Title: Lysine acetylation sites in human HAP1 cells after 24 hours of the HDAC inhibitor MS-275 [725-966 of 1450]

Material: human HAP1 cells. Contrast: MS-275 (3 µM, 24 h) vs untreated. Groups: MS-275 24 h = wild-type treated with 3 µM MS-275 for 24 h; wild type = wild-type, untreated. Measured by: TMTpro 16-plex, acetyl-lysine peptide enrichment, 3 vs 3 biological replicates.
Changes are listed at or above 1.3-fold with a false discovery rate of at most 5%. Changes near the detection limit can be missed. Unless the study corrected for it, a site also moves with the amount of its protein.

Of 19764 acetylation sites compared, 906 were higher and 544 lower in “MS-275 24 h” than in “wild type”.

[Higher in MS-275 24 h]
POU5F1 K140 [Q01860]; 1.6-fold
SCAF11 K1439 [Q99590]; 1.6-fold
NCOA6 K1350 [Q14686]; 1.6-fold
NOLC1 K158 [Q14978]; 1.6-fold
ZNF740 K78 [Q8NDX6]; 1.6-fold
HK1 K763 [P19367]; 1.6-fold
CECR2 K784 [Q9BXF3]; 1.6-fold
MSL1 K353 [Q68DK7]; 1.6-fold
DNAJC3 K250 [Q13217]; 1.6-fold
NT5DC3 K287 [Q86UY8]; 1.6-fold
MBD1 K84 [Q9UIS9]; 1.6-fold
PMS1 K163 [P54277]; 1.6-fold
KNOP1 K15 [Q1ED39]; 1.6-fold
CAVIN1 K326 [Q6NZI2]; 1.6-fold
S100A11 K3 [P31949]; 1.6-fold
FAHD1 K77 [Q6P587]; 1.6-fold
KAT6A K1101 [Q92794]; 1.6-fold
SOX2 K95 [P48431]; 1.6-fold
CA2 K39 [P00918]; 1.6-fold
ESYT2 K659 [A0FGR8]; 1.6-fold
ANLN K237 [Q9NQW6]; 1.6-fold
SINHCAF K110 [Q9NP50]; 1.6-fold
PDLIM7 K450 [Q9NR12]; 1.6-fold
BCL9L K108 [Q86UU0]; 1.6-fold
UCHL5 K210 [Q9Y5K5]; 1.6-fold
COLGALT1 K479 [Q8NBJ5]; 1.6-fold
ZNF516 K915 [Q92618]; 1.6-fold
RTF2 K222 [Q9BY42]; 1.6-fold
MACROH2A1 K134 [O75367]; 1.6-fold
KIF4A K794 [O95239]; 1.6-fold
SOX2 K80 [P48431]; 1.6-fold
NSRP1 K522 [Q9H0G5]; 1.6-fold
PARN K499 [O95453]; 1.6-fold
ACSL3 K220 [O95573]; 1.6-fold
GINS3 K207 [Q9BRX5]; 1.6-fold
PPIL2 K235 [Q13356]; 1.6-fold
LIMA1 K381 [Q9UHB6]; 1.6-fold
DYNC1H1 K3266 [Q14204]; 1.6-fold
ASH2L K216 [Q9UBL3]; 1.6-fold
MKI67 K2886 [P46013]; 1.6-fold
DMD K3214 [P11532]; 1.6-fold
EPS8 K334 [Q12929]; 1.6-fold
TCF20 K664 [Q9UGU0]; 1.6-fold
RREB1 K1400 [Q92766]; 1.6-fold
GPATCH8 K376 [Q9UKJ3]; 1.6-fold
ZNF638 K1958 [Q14966]; 1.6-fold
ZBTB24 K487 [O43167]; 1.6-fold
ZNF217 K741 [O75362]; 1.6-fold
SF3B1 K195 [O75533]; 1.6-fold
GATM K237 [P50440]; 1.6-fold
U2SURP K4 [O15042]; 1.6-fold
GALNT12 K129 [Q8IXK2]; 1.6-fold
SNRPB2 K122 [P08579]; 1.5-fold
MED1 K1391 [Q15648]; 1.5-fold
MECOM K800 [Q03112]; 1.5-fold
NFIC K280 [P08651]; 1.5-fold
WDHD1 K1081 [O75717]; 1.5-fold
MEAF6 K74 [Q9HAF1]; 1.5-fold
NOLC1 K347 [Q14978]; 1.5-fold
MDN1 K5098 [Q9NU22]; 1.5-fold
KIF5B K829 [P33176]; 1.5-fold
BAIAP2L1 K155 [Q9UHR4]; 1.5-fold
SPIN1 K7 [Q9Y657]; 1.5-fold
CUX1 K852 [P39880]; 1.5-fold
SMCHD1 K1872 [A6NHR9]; 1.5-fold
ACSL3 K507 [O95573]; 1.5-fold
HMGA1 K15 [P17096]; 1.5-fold
NAA50 K155 [Q9GZZ1]; 1.5-fold
TES K298 [Q9UGI8]; 1.5-fold
ATP5MG K24 [O75964]; 1.5-fold
ACSL4 K89 [O60488]; 1.5-fold
ACSL3 K96 [O95573]; 1.5-fold
ERCC3 K171 [P19447]; 1.5-fold
PALM2AKAP2 K995 [Q9Y2D5]; 1.5-fold
DDX19A K460 [Q9NUU7]; 1.5-fold
ZMYM2 K1275 [Q9UBW7]; 1.5-fold
ARGLU1 K258 [Q9NWB6]; 1.5-fold
CCDC88C K338 [Q9P219]; 1.5-fold
FYTTD1 K179 [Q96QD9]; 1.5-fold
UIMC1 K607 [Q96RL1]; 1.5-fold
PBK K12 [Q96KB5]; 1.5-fold
PSIP1 K189 [O75475]; 1.5-fold
LENG8 K400 [Q96PV6]; 1.5-fold
PSMD12 K221 [O00232]; 1.5-fold
TOX4 K207 [O94842]; 1.5-fold
TMSB4X K39 [P62328]; 1.5-fold
CSRP2 K118 [Q16527]; 1.5-fold
DIS3 K18 [Q9Y2L1]; 1.5-fold
ZKSCAN1 K459 [P17029]; 1.5-fold
CCND2 K45 [P30279]; 1.5-fold
PIAS4 K300 [Q8N2W9]; 1.5-fold
UBE2E1 K43 [P51965]; 1.5-fold
ANLN K59 [Q9NQW6]; 1.5-fold
FKBP7 K70 [Q9Y680]; 1.5-fold
PPA2 K224 [Q9H2U2]; 1.5-fold
POU5F1 K271 [Q01860]; 1.5-fold
SP4 K33 [Q02446]; 1.5-fold
SCML2 K693 [Q9UQR0]; 1.5-fold
H4C1 K9 [P62805]; 1.5-fold
ANKMY2 K354 [Q8IV38]; 1.5-fold
HDAC1 K412 [Q13547]; 1.5-fold
INO80C K100 [Q6PI98]; 1.5-fold
STX7 K68 [O15400]; 1.5-fold
CSRP1 K112 [P21291]; 1.5-fold
SLC1A4 K239 [P43007]; 1.5-fold
CRYM K286 [Q14894]; 1.5-fold
EFHD1 K232 [Q9BUP0]; 1.5-fold
EED K19 [O75530]; 1.5-fold
MN1 K801 [Q10571]; 1.5-fold
ZNF185 K313 [O15231]; 1.5-fold
NAMPT K48 [P43490]; 1.5-fold
QSER1 K978 [Q2KHR3]; 1.5-fold
ACSL4 K401 [O60488]; 1.5-fold
ATRX K866 [P46100]; 1.5-fold
PUM3 K221 [Q15397]; 1.5-fold
ZNF280C K282 [Q8ND82]; 1.5-fold
THRAP3 K519 [Q9Y2W1]; 1.5-fold
MEN1 K502 [O00255]; 1.5-fold
ZNF592 K126 [Q92610]; 1.5-fold
TMEM109 K46 [Q9BVC6]; 1.5-fold
DZIP3 K768 [Q86Y13]; 1.5-fold

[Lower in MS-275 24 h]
EP300 K1203 [Q09472]; 1.4-fold
PPIL2 K490 [Q13356]; 1.4-fold
KIAA1143 K137 [Q96AT1]; 1.4-fold
HNRNPK K461 [P61978]; 1.4-fold
NCOA6 K1322 [Q14686]; 1.4-fold
ZMYND8 K356 [Q9ULU4]; 1.4-fold
NAV3 K1068 [Q8IVL0]; 1.4-fold
PPIG K662 [Q13427]; 1.4-fold
SMARCC1 K855 [Q92922]; 1.4-fold
SREK1 K461 [Q8WXA9]; 1.4-fold
GTF2I K86 [P78347]; 1.4-fold
PATZ1 K475 [Q9HBE1]; 1.4-fold
ADI1 K73 [Q9BV57]; 1.4-fold
FMC1 K51 [Q96HJ9]; 1.4-fold
DAXX K60 [Q9UER7]; 1.4-fold
RBM4 K139 [Q9BWF3]; 1.4-fold
ZNF724 K609 [A8MTY0]; 1.4-fold
ARID1A K1382 [O14497]; 1.4-fold
KMT2A K2754 [Q03164]; 1.4-fold
MTREX K51 [P42285]; 1.4-fold
USP1 K360 [O94782]; 1.4-fold
THRAP3 K756 [Q9Y2W1]; 1.4-fold
STK36 K307 [Q9NRP7]; 1.4-fold
RPRD2 K1024 [Q5VT52]; 1.4-fold
SURF6 K73 [O75683]; 1.4-fold
NPAT K1082 [Q14207]; 1.4-fold
TP73 K150 [O15350]; 1.4-fold
SMARCC1 K588 [Q92922]; 1.4-fold
PQBP1 K109 [O60828]; 1.4-fold
EP300 K981 [Q09472]; 1.4-fold
KDM6A K23 [O15550]; 1.4-fold
BRD1 K903 [O95696]; 1.4-fold
CREBBP K1762 [Q92793]; 1.4-fold
SMARCC1 K854 [Q92922]; 1.4-fold
CREBBP K1051 [Q92793]; 1.3-fold
SF3B1 K175 [O75533]; 1.3-fold
CLSPN K947 [Q9HAW4]; 1.3-fold
ATN1 K840 [P54259]; 1.3-fold
STMN1 K128 [P16949]; 1.3-fold
ALMS1 K1150 [Q8TCU4]; 1.3-fold
SMARCC1 K818 [Q92922]; 1.3-fold
RALY K165 [Q9UKM9]; 1.3-fold
NSD2 K745 [O96028]; 1.3-fold
BRD1 K418 [O95696]; 1.3-fold
PEX19 K52 [P40855]; 1.3-fold
PQBP1 K148 [O60828]; 1.3-fold
PPIL2 K482 [Q13356]; 1.3-fold
MEX3A K114 [A1L020]; 1.3-fold
DIDO1 K379 [Q9BTC0]; 1.3-fold
NCOA1 K755 [Q15788]; 1.3-fold
UBN1 K705 [Q9NPG3]; 1.3-fold
IK K137 [Q13123]; 1.3-fold
NFIB K321 [O00712]; 1.3-fold
PQBP1 K102 [O60828]; 1.3-fold
CTCF K521 [P49711]; 1.3-fold
PRR12 K1731 [Q9ULL5]; 1.3-fold
SARNP K28 [P82979]; 1.3-fold
HMCN1 K1695 [Q96RW7]; 1.3-fold
ZNF629 K148 [Q9UEG4]; 1.3-fold
MLLT1 K259 [Q03111]; 1.3-fold
MAML1 K112 [Q92585]; 1.3-fold
DPF2 K107 [Q92785]; 1.3-fold
NUMA1 K306 [Q14980]; 1.3-fold
DCAF5 K938 [Q96JK2]; 1.3-fold
U2SURP K80 [O15042]; 1.3-fold
CENPF K1229 [P49454]; 1.3-fold
BEND3 K769 [Q5T5X7]; 1.3-fold
NUMA1 K1624 [Q14980]; 1.3-fold
SYF2 K97 [O95926]; 1.3-fold
CCDC86 K225 [Q9H6F5]; 1.3-fold
BCLAF1 K681 [Q9NYF8]; 1.3-fold
CDK11B K467 [P21127]; 1.3-fold
NCOA1 K625 [Q15788]; 1.3-fold
DDX46 K848 [Q7L014]; 1.3-fold
NPAT K262 [Q14207]; 1.3-fold
RSF1 K565 [Q96T23]; 1.3-fold
POLR3A K359 [O14802]; 1.3-fold
ATXN7L2 K163 [Q5T6C5]; 1.3-fold
PBX2 K308 [P40425]; 1.3-fold
RELA K310 [Q04206]; 1.3-fold
LMNB1 K109 [P20700]; 1.3-fold
ZBED1 K171 [O96006]; 1.3-fold
SLTM K20 [Q9NWH9]; 1.3-fold
NPAT K1148 [Q14207]; 1.3-fold
KHDC4 K75 [Q7Z7F0]; 1.3-fold
SERPINH1 K380 [P50454]; 1.3-fold
ALMS1 K3100 [Q8TCU4]; 1.3-fold
ZFP64 K142 [Q9NTW7]; 1.3-fold
DPF2 K258 [Q92785]; 1.3-fold
MPHOSPH10 K618 [O00566]; 1.3-fold
SNRNP40 K18 [Q96DI7]; 1.3-fold
CWC27 K192 [Q6UX04]; 1.3-fold
CASP3 K11 [P42574]; 1.3-fold
SNX17 K435 [Q15036]; 1.3-fold
SOX4 K154 [Q06945]; 1.3-fold
SET K39 [Q01105]; 1.3-fold
EP300 K14 [Q09472]; 1.3-fold
TCERG1 K500 [O14776]; 1.3-fold
MDC1 K1025 [Q14676]; 1.3-fold
GTF2F1 K421 [P35269]; 1.3-fold
SAFB K503 [Q15424]; 1.3-fold
KIAA0232 K1174 [Q92628]; 1.3-fold
PAXIP1 K859 [Q6ZW49]; 1.3-fold
TFIP11 K86 [Q9UBB9]; 1.3-fold
CTTN K235 [Q14247]; 1.3-fold
PPP4R3A K412 [Q6IN85]; 1.3-fold
NCOA2 K765 [Q15596]; 1.3-fold
DUS3L K73 [Q96G46]; 1.3-fold
NFATC2IP K268 [Q8NCF5]; 1.3-fold
CREBBP K1367 [Q92793]; 1.3-fold
SALL2 K794 [Q9Y467]; 1.3-fold
GFER K180 [P55789]; 1.3-fold
MN1 K857 [Q10571]; 1.3-fold
PBRM1 K904 [Q86U86]; 1.3-fold
MLLT10 K451 [P55197]; 1.3-fold
ZC3H4 K1067 [Q9UPT8]; 1.3-fold
N4BP2 K1440 [Q86UW6]; 1.3-fold
MAGED1 K522 [Q9Y5V3]; 1.3-fold
ZNF24 K333 [P17028]; 1.3-fold
APC K1462 [P25054]; 1.3-fold
EWSR1 K644 [Q01844]; 1.3-fold